Northern elephant seal plasma 10 minutes into a glucose tolerance test in late fasting

Late-fasting northern elephant seals received a glucose tolerance test without GLP-1, and blood plasma was sampled before and at intervals after the glucose was given. This comparison sets plasma 10 minutes after the glucose load against the pre-test sample. GLP-1 is a gut hormone that boosts glucose-stimulated insulin release, so this arm serves as the reference for the GLP-1 experiments.

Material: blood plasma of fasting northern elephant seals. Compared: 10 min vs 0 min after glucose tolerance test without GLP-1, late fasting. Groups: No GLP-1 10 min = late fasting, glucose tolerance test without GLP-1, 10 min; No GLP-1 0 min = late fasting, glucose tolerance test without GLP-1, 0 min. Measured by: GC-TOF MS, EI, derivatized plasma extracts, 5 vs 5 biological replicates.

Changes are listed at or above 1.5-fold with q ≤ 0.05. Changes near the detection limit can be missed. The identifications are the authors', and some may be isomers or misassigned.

Of 141 compounds tested, 2 were higher and none lower in “No GLP-1 10 min” than in “No GLP-1 0 min”.

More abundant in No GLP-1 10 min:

| Compound | Fold change | Same direction in |
| --- | --- | --- |
| Sorbitol | 2.7-fold | 5/5 |
| Ketodeoxyhexonic acid | 2.7-fold | 5/5 |

Sorbitol and a ketodeoxyhexonic acid rise soon after the glucose load. Both are sugar-derived: sorbitol forms directly from glucose through aldose reductase.